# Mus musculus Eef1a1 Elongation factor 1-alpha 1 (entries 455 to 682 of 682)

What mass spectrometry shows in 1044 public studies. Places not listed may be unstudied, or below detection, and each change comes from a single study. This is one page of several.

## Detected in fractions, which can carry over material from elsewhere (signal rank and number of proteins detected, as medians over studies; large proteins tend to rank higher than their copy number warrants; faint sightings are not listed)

* B16-F1 cells, extracellular vesicles: rank 26 of 1500 (1 study)
* T cells, extracellular vesicles: rank 17 of 620 (1 study)
* lung, soluble fraction: rank 30 of 1900 (1 study)
* liver, cytoplasm: rank 56 of 6600 (1 study)
* hippocampus, senile plaques: rank 11 of 250 (1 study)
* cortical neuron neurites, neurites: rank 47 of 4500 (1 study)
* pluripotent stem cells, chromatin: rank 58 of 5600 (1 study)
* bone marrow-derived macrophages, culture medium: rank 28 of 1200 (1 study)
* pancreatic stellate cells, culture medium: rank 13 of 260 (1 study)
* pachytene/diplotene/diakinesis spermatocytes, chromatin: rank 37 of 2000 (1 study)
* RAW264.7 cells, extracellular vesicles: rank 25 of 930 (1 study)
* embryonic stem cells, chromatin: rank 48 of 3400 (6 studies, 30 to 180)
* Melan-A cells, extracellular vesicles: rank 24 of 830 (1 study)
* iKras PDAC cells, OOPS organic phase: rank 43 of 2600 (1 study)
* tail tendon, soluble fraction: rank 44 of 2600 (1 study)
* pancreatic cancer cells, culture medium: rank 46 of 2800 (1 study)
* lung, insoluble fraction: rank 39 of 2000 (1 study)
* brain endothelial cells, culture medium: rank 40 of 2000 (1 study)
* liver, extracellular vesicles: rank 34 of 1400 (1 study)
* C2C12 cells, extracellular vesicles: rank 22 of 540 (1 study)
* hippocampus, plaque penumbra 2: rank 20 of 440 (1 study)
* B16-F1R2 cells, extracellular vesicles: rank 38 of 1500 (1 study)
* brain and spinal cord, myelin: rank 66 of 4400 (1 study)
* hippocampus, plaque penumbra 1: rank 19 of 360 (1 study)
* retina, membranes: rank 53 of 2600 (2 studies, 30 to 76)
* cortical neurons, axons: rank 35 of 1100 (1 study)
* dermal microvascular endothelial cells, extracellular vesicles: rank 61 of 3300 (1 study)
* Renca cells, extracellular vesicles: rank 31 of 840 (1 study)
* brain, membranes: rank 68 of 3700 (4 studies, 46 to 130)
* liver, ribosomes: rank 19 of 280 (1 study)
* leptotene/zygotene spermatocytes, chromatin: rank 47 of 1700 (1 study)
* dermal fibroblasts, culture medium: rank 40 of 1200 (2 studies, 20 to 59)
* cytotoxic T cells, culture medium: rank 38 of 1000 (1 study)
* 4T1 cells, small extracellular vesicles: rank 68 of 3300 (2 studies, 15 to 120)
* embryonic fibroblasts, culture medium: rank 58 of 2300 (2 studies, 45 to 71)
* lens, membranes: rank 22 of 330 (1 study)
* 8661 pancreatic cancer cells, culture medium: rank 64 of 2600 (1 study)
* embryonic stem cells, ribosome pellet: rank 34 of 730 (1 study)
* 9091 pancreatic cancer cells, culture medium: rank 66 of 2700 (1 study)
* 4T1 cells, microvesicles: rank 28 of 460 (1 study)
* hippocampus, soluble fraction: rank 51 of 1500 (1 study)
* HCA1 hepatocellular carcinoma cells, extracellular vesicles: rank 32 of 560 (1 study)
* pancreatic ductal adenocarcinoma cells, integrin adhesion complexes: rank 28 of 420 (1 study)
* 67NR cells, extracellular vesicles: rank 31 of 510 (1 study)
* RAW264.7 osteoclast-like cells, extracellular vesicles: rank 34 of 610 (1 study)
* bone marrow c-Kit+ cells, culture medium: rank 45 of 1000 (1 study)
* blood serum, depleted of abundant proteins: rank 58 of 1700 (2 studies, 18 to 98)
* cortical cultures, culture medium (Mus musculus with Human alphaherpesvirus 1): rank 72 of 2600 (1 study)
* 3T3-J2 fibroblasts, culture medium: rank 47 of 1100 (1 study)
* mouse embryonic fibroblasts, extracellular vesicles: rank 29 of 380 (1 study)
* tail tendon, high salt/SDS extract: rank 51 of 1100 (1 study)
* bone marrow neutrophils, neutrophil extracellular traps: rank 100 of 4600 (1 study)
* liver, nucleus: rank 80 of 2800 (1 study)
* sciatic nerve, myelin: rank 51 of 1000 (1 study)
* hepatic stellate cells, membranes: rank 100 of 3900 (1 study)
* retina photoreceptor segments, photoreceptor segments: rank 91 of 3000 (1 study)
* cortical cultures, culture medium: rank 83 of 2500 (1 study)
* reprogrammed hepatocytes, culture medium: rank 72 of 1700 (1 study)
* cerebellar neurons, axons: rank 59 of 1100 (1 study)
* thymus, ribosomes: rank 27 of 230 (1 study)
* MC3T3-E1 cells, matrix vesicles: rank 73 of 1600 (1 study)
* striatum synaptosomes, synaptosomes: rank 91 of 2500 (1 study)
* bronchoalveolar lavage fluid, extracellular vesicles: rank 33 of 330 (1 study)
* bone marrow neutrophils, neutrophil extracellular traps (Mus musculus with SFTS virus): rank 120 of 4200 (1 study)
* dermal fibroblasts, extracellular matrix: rank 29 of 250 (1 study)
* fibroblasts, culture medium: rank 81 of 1900 (2 studies, 19 to 140)
* testis, 80S ribosomes: rank 69 of 1400 (1 study)
* urinary bladder, integral membranes: rank 81 of 1800 (1 study)
* MC38 cells, culture medium: rank 81 of 1800 (1 study)
* dental epithelium, nucleus: rank 89 of 2000 (1 study)
* M1 myeloid leukemia cells, cell surface: rank 58 of 800 (1 study)
* neocortex, 80S ribosomes: rank 98 of 2200 (1 study)
* retina outer nuclear layer, outer nuclear layer: rank 120 of 3200 (1 study)
* lung, integral membranes: rank 100 of 2200 (1 study)
* embryonic stem cells, ribosome-associated proteins: rank 62 of 730 (1 study)
* brain, myelin: rank 60 of 640 (5 studies, 52 to 180)
* mast cell intracellular traps, secretome: rank 50 of 440 (1 study)
* iKras PDAC cells, RNA-bound proteins (OOPS interface): rank 110 of 2200 (1 study)
* cerebral cortex, synaptoneurosomes: rank 180 of 5500 (2 studies, 130 to 230)
* cortical neurons, membranes: rank 110 of 1900 (1 study)
* mast cells, secretome: rank 47 of 340 (1 study)
* adipocytes, extracellular vesicles: rank 110 of 1800 (1 study)
* striatum, synaptosomes: rank 230 of 7800 (1 study)
* spinal cord, insoluble fraction: rank 160 of 3800 (1 study)
* primary hepatocytes, insoluble fraction: rank 130 of 2200 (1 study)
* heart, decellularized extracellular matrix: rank 150 of 2600 (1 study)
* cerebellum, synaptic membranes: rank 160 of 3000 (1 study)
* lens, cytoskeleton: rank 41 of 200 (1 study)
* splenic dendritic cells, plasma membrane: rank 110 of 1400 (1 study)
* hippocampus, autophagic vesicles: rank 130 of 1800 (1 study)
* neocortex, polysomes: rank 130 of 2000 (1 study)
* spleen macrophages, culture medium: rank 51 of 280 (1 study)
* hippocampus, P2 membrane fraction: rank 160 of 2900 (1 study)
* intestine, integral membranes: rank 140 of 1900 (1 study)
* small intestine, extracellular vesicles: rank 93 of 900 (1 study)
* MC3T3-E1 osteoblasts, extracellular vesicles: rank 81 of 650 (1 study)
* prefrontal cortex, synaptic membranes: rank 180 of 3100 (1 study)
* kidney, ribosomes: rank 57 of 310 (1 study)
* brain, ribosomes: rank 60 of 340 (1 study)
* hippocampus, FACS-sorted mossy fiber synaptosomes: rank 170 of 2400 (1 study)
* embryonic tissues, ribosomes: rank 82 of 570 (1 study)
* brain, synaptosomes: rank 150 of 1800 (1 study)
* skeletal muscle, cytosol: rank 130 of 1500 (1 study)
* blood plasma, extracellular vesicles: rank 150 of 1700 (2 studies, 11 to 280)
* brain, synaptic vesicles: rank 210 of 3100 (1 study)
* C2C12 cells, nucleus: rank 290 of 5800 (1 study)
* hippocampus, synaptic membranes: rank 200 of 2900 (1 study)
* SCLC cells, extracellular vesicles: rank 180 of 2300 (1 study)
* brain, nucleus: rank 220 of 3100 (1 study)
* hippocampus, synaptosomes: rank 220 of 3100 (5 studies, 47 to 390)
* brain, synaptoneurosomes: rank 260 of 4300 (1 study)
* brain, RNA-bound proteins (XRNAX): rank 100 of 670 (1 study)
* synaptosomes: rank 190 of 2300 (2 studies, 130 to 250)
* forebrain, integral membranes: rank 190 of 1900 (1 study)
* pancreatic cancer cells, cell surface: rank 100 of 590 (1 study)
* liver, mitochondria: rank 190 of 1800 (8 studies, middle half 120 to 310)
* striatum, crude synaptosomes: rank 130 of 830 (1 study)
* brain, mitochondria: rank 230 of 2400 (3 studies, 160 to 450)
* brown adipose tissue, mitochondria: rank 170 of 1200 (5 studies, 120 to 220)
* lung, extracellular vesicles: rank 270 of 2600 (1 study)
* prostate dorsolateral lobe, extracellular matrix: rank 180 of 1200 (1 study)
* kidney, integral membranes: rank 220 of 1700 (1 study)
* macrophages, ribosomes: rank 220 of 1400 (1 study)
* striatum, synaptic membranes: rank 300 of 2700 (2 studies, 100 to 500)
* pancreas, peptide fraction (molecular weight cut-off filtrate): rank 140 of 510 (1 study)
* splenic dendritic cells, intracellular compartment: rank 240 of 1500 (1 study)
* heart, mitochondria: rank 300 of 1700 (5 studies, 93 to 810)
* liver, pericentric heterochromatin: rank 340 of 2100 (1 study)
* brain, extracellular vesicles: rank 270 of 1300 (5 studies, 54 to 380)
* skeletal muscle, integral membranes: rank 260 of 1100 (1 study)
* brain, pericentric heterochromatin: rank 420 of 2800 (1 study)
* blood serum, VLDL: rank 240 of 960 (1 study)
* heart left ventricle, soluble fraction: rank 500 of 3800 (1 study)
* heart, integral membranes: rank 270 of 1100 (1 study)
* heart, membranes: rank 540 of 3800 (2 studies, 410 to 670)
* kidney, mitochondria: rank 360 of 1600 (1 study)
* striatum, synaptic mitochondria: rank 290 of 1000 (1 study)
* gastrocnemius muscle, soluble fraction: rank 910 of 4300 (1 study)

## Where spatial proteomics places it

* cytosol: RAW264.7 cells
* cytoplasm: liver

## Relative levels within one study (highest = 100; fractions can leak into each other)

* right atrium 100, left atrium 99, right ventricle 35, left ventricle 33
* liver 100, spleen 80, kidney 61, lung 53, down to heart 32
* liver 100, kidney 71, brain 27
* thymus 100, spleen 66, lung 45, kidney 18
* liver nucleus 100, brain nucleus 40, brain pericentric heterochromatin 15, liver pericentric heterochromatin 12
* tendon 100, muscle-tendon junction 25, skeletal muscle 12
* cultured microglia 100, microglia 61, BV-2 cells 46
* liver 100, kidney 52, brain 35
* bone marrow 100, spleen 91, liver 80, stomach 76, down to heart 26
* fractions of 4T1 cells: large extracellular vesicles 100, blebbisomes 84, small extracellular vesicles 50, 2800 g pellet 45, down to motile vesicles 17

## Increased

* primary B cells from mouse lymph nodes, activated in culture | LPS + IL-4 stimulation vs naive | 2.3× (n=3)
* primary B cells from mouse lymph nodes | activated vs naive | 4.6× (n=3)
* CD19+ B cells sorted from lymph nodes of adult C57BL/6 mice | LPS and IL-4 (24 h) vs naive | 2.8× (n=3)
* B cells purified from lymph nodes of adult C57BL/6 mice | anti-CD40 (40 h) vs naive | 2.1× (n=3)
* B cells purified from lymph nodes of adult C57BL/6 mice | anti-CD40 + IL-4 (40 h) vs naive | 1.7× (n=3)
* B cells purified from lymph nodes of adult C57BL/6 mice | anti-IgM (40 h) vs naive | 2.8× (n=3)
* B cells purified from lymph nodes of adult C57BL/6 mice | anti-IgM + anti-CD40 (40 h) vs naive | 2.8× (n=3); this study has 2 more such comparisons
* blood plasma of C57BL/6J wild-type mice | Candida albicans infection vs naive, in wild-type mice | 4.6× (n=6)
* blood plasma of 8-week-old C57BL/6J wild-type mice | yeast infection (72 h) vs naive, in wild-type mice | 4.6× (n=6)
* membrane fraction of bone marrow cells from INR leukemic mice co-cultured with bone marrow endothelial cells | Compound 27 Elovl1 inhibitor (7 days) vs vehicle | 1.7× (n=3)
* CD8+ T cells from wild-type mice | CD3/CD28 stimulation for 48 h vs not stimulated, Foxk1 knockout | 1.6× (n=4)
* hearts of 26-day-old Bud23 fl/fl mice | Bud23 knockout (Mck-Cre) vs Cre-negative littermate control | 3.1× (n=3)
* ultrapure mitochondria isolated from hearts of 17-week-old mice | Ssbp1 knockout vs control | 1.6× (n=5)
* heart tissue of mice | heterozygous Chchd10 mutant knock-in vs wild type | 3.8× (n=4)
* heart of young mice | cardiac-specific Cox10 knockout vs wild type | 1.3× (n=5)
* Percoll-purified mitochondria from hearts of mice | Tfam knockout vs control | quantified only in Tfam KO (n=2)
* Percoll-purified mitochondria from hearts of mice | Lrpprc knockout vs control at 7 weeks of age | 2.3× (n=4)
* heart tissue of mice | Barth syndrome model vs wild type, both given solvent | 6.6× (n=3)
* hearts of mice | AAV wild-type Rbm20 vs PBS, in wild-type mice | 1.7× (n=4)
* left ventricular heart tissue of mice with cardiomyocyte-selective Rhot1/2 deletion or controls | cardiomyocyte Rhot1/2 knockout vs control, at 4 weeks of age | 1.5× (n=6)
* immortalized bone-marrow-derived macrophages from mice | Pam3CSK4 (100 ng/mL, 6 h) vs untreated | 1.8× (n=3)
* immortalized bone-marrow-derived macrophages from mice | transfected Kdo2-lipid A (1 ng/mL, 24 h) vs untreated | 1.6× (n=3)
* immortalized bone-marrow-derived macrophages from mice | Pam3CSK4 priming then transfected Kdo2-lipid A vs untreated | 1.9× (n=3)
* immortalized bone-marrow-derived macrophages from mice | Pam3CSK4 priming then transfected lipid IVa vs untreated | 1.7× (n=3)
* cultured primary mouse mast cells | IgE, IL-4 and IL-33 vs untreated | 1.5× (n=4)
* naive CD4+ T cells purified from spleens of mice | 24 h activation with anti-CD3/CD28 vs resting, young mice | 1.8× (n=3)
* right ventricle of mice | Pkp2 conditional knockout vs control | 2× (n=5)
* right ventricle of adult mice | chronic hypoxia vs standard chow diet (normoxia) | 1.9× (n=4)
* soleus muscle of adult male C57BL/6J mice | hypergravity (3 g) vs normal gravity (1 g) | 2.2× (n=5)
* superior mesenteric artery of 14-week-old mice | smooth muscle-specific LRP1 knockout vs wild type | 1.7× (n=4)

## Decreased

* single pre-implantation mouse embryos | mTOR inhibitor (5 days) vs normal E4.5 | 1.5× (n=4)
* blood serum of adult male C57BL/6JCrl mice | adenine-induced chronic kidney disease vs control diet, both vehicle-treated | 2× (n=5)
* serum of mice | H. pylori gavage (4 weeks) vs water gavage | 1.9× (n=6)
* brain of C57BL/6J mice | 4 weeks vs 1 week of age | 1.8× (n=9)
* bronchoalveolar lavage fluid of mice | LPS (48 h) vs unchallenged, mannose receptor knockout mice | 1.8×
* brown adipose tissue of mice | 12 weeks high-fat diet vs chow diet, in wild type | 1.4× (n=4)
* chromatin purified by SPACE from 46C mouse embryonic stem cells | 2i + LIF medium vs serum + LIF medium | 2.2× (n=2)
* whole lenses of postnatal day 30 C57BL/6J mice vs whole lenses of postnatal day 1 C57BL/6J mice | postnatal day 30 vs postnatal day 1, wild type | 1.7× (n=3)
* liver of adult male B6129SF1/J mice | Western diet with sugar water vs low-fat control diet | 3× (n=10)
* peptidisc membrane protein library from liver of mice | high-fat diet with ethanol in drinking water vs untreated | 1.9× (n=3)

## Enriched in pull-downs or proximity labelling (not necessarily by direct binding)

* immunoprecipitates from the cytoplasmic fraction of mouse B16 melanoma cells | anti-EZH2 pull-down vs IgG control | 2.3× (n=3)
* pull-downs with anti-gephyrin or control binders from cortex and hippocampus lysates of adult C57BL/6J mice vs pull-downs with control IgG from cortex and hippocampus lysates of adult C57BL/6J mice | anti-gephyrin antibody 3B11 pull-down vs control IgG pull-down | 4.3× (n=3, technical repeats)
* pull-downs with anti-gephyrin or control binders from cortex and hippocampus lysates of adult C57BL/6J mice | anti-gephyrin DARPin-hFc 27F3 pull-down vs control DARPin E3_5-hFc pull-down | 6.2× (n=3, technical repeats)
* pull-downs with anti-gephyrin or control binders from cortex and hippocampus lysates of adult C57BL/6J mice | anti-gephyrin DARPin-hFc 27G2 pull-down vs control DARPin E3_5-hFc pull-down | 2.6× (n=3, technical repeats)
* BiCAP GFP-trap pull-downs of FAM134B1-Venus fragment complexes from C2C12 myotubes | FAM134B1/FAM134B2 complex pull-down vs uninduced control | 2× (n=4)
* pull-downs with recombinant human FLNc domains from lysates of differentiated mouse C2 myotubes | FLNc d18-21 pull-down vs FLNc d1-3 pull-down | 4× (n=5)
* affinity pull-downs from cultured mouse cells | TUBA4A pull-down vs GFP alone | 2.6× (n=8)
* anti-HDAC6 pull-downs from mouse fibroblast cells | HDAC6 pull-down in wild-type vs HDAC6 knockout cells, both treated with cytochalasin D | 2.8× (n=3)
* nucleic acid affinity pull-downs from lysates of mouse RAW 264.7 macrophages | poly(A:U) vs poly(U) | 2.3× (n=4)
* streptavidin pull-downs from sternocleidomastoid muscle of biotin-injected mice | neurofascin-155-TurboID proximity labelling vs no-TurboID control | quantified only in Nfasc-TurboID (n=2)

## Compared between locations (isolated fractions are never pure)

* Mus musculus 4T1 cells | big EVs vs small EVs | 2.1× higher (n=3)
* extracellular vesicles from mouse 4T1 breast cancer cells | MoVes vs small EVs | 2.6× lower (n=3)
* extracellular vesicles from mouse 4T1 breast cancer cells | MoVes vs large EVs | 6.8× lower (n=3)
* Mus musculus | isolated brain endothelial cells vs full brain tissue | 2.1× higher (n=4)
* laser-capture microdissected regions of mouse small intestine | crypt region (Paneth cell-enriched) vs smooth muscle | 1.7× lower (n=3)
* Mus musculus | kidney vs brain | 2.6× higher (n=2)
* Mus musculus | kidney vs brain | 1.4× higher (n=2)
* Mus musculus nuclear extract | kidney vs liver, ZT4 | 2.1× lower (n=3)
* Mus musculus nuclear extract | kidney vs liver, ZT7 | 2.3× lower (n=3)
* heart tissue of mice | left atrium vs left ventricle | 2.9× higher (n=3)
* Mus musculus | liver vs kidney | 1.6× higher (n=4)
* Mus musculus | liver vs brain | 3.7× higher (n=2)
* Mus musculus | liver vs brain | 2.8× higher (n=2)
* Mus musculus | lung vs kidney | 2.1× higher (n=3)
* Mus musculus membranes | lung vs liver | 1.8× lower (n=3)
* Mus musculus nuclear extract | lung vs liver, ZT7 | 2.1× lower (n=3)
* Mus musculus | sorted mast cells vs total peritoneal exudate cells | 2× higher (n=6)
* Mus musculus | pDC vs cDC1 | 2.1× lower (n=4)
* Mus musculus | preCFU-E vs preMegE, both wild type | 1.6× higher (n=3)
* heart tissue of mice | right atrium vs right ventricle | 2.8× higher (n=3)
* myosin-heavy-chain-immunolabeled, laser-microdissected skeletal muscle fibers from soleus and tibialis anterior of wild-type mice | type IIx vs type IIb fibers | 1.6× lower (n=13)
* Mus musculus | epithelial cell-enriched fraction vs whole jejunum tissue | 1.9× lower (n=9)
* Mus musculus T-cell blasts | exosomes vs parental cell lysate | 1.8× lower (n=3)
* soleus muscle of mice, dissected into parts | tendon vs central muscle | 7.5× higher (n=4)
* soleus muscle of mice, dissected into parts | tendon vs muscle-tendon junction | 3.6× higher (n=4)

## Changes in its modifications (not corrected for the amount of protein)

* Y141 phosphotyrosine (P10126): mouse NMuMG mammary epithelial cells stably expressing the indicated construct | Fgfr2 lacking exon 18 vs full-length Fgfr2 | 2.2× lower (n=3)
* Y177 phosphotyrosine (P10126): mouse NMuMG mammary epithelial cells stably expressing the indicated construct | Fgfr2 lacking exon 18 vs full-length Fgfr2 | quantified only in Fgfr2-FL (n=3)
* Y29 phosphorylation (P10126): ULK1/ULK2 double knockout mouse embryonic fibroblasts | HBSS starvation (1 h) vs fed DMEM, in ULK1-re-expressing cells | 3× higher (n=5)